60S acidic ribosomal protein P0 (RPLP0), Canis lupus

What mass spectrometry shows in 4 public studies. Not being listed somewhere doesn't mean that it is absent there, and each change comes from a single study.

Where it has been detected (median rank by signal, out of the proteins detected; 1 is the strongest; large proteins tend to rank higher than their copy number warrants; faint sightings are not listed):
* endothelial colony-forming cells [no. 210 of 7200 (1 study)]
* mammary tumor [no. 1200 of 2000 (1 study)]

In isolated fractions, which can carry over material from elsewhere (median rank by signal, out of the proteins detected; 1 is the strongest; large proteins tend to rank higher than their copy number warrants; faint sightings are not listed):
* dog uterine stromal cells, extracellular vesicles [no. 99 of 2200 (1 study)]
* cecum, mucus [no. 300 of 2700 (1 study)]
* jejunum, mucus [no. 350 of 3500 (1 study)]
* duodenum, mucus [no. 350 of 3300 (1 study)]
* ileum, mucus [no. 380 of 3100 (1 study)]
* distal colon, mucus [no. 430 of 3600 (1 study)]
* proximal colon, mucus [no. 410 of 3200 (1 study)]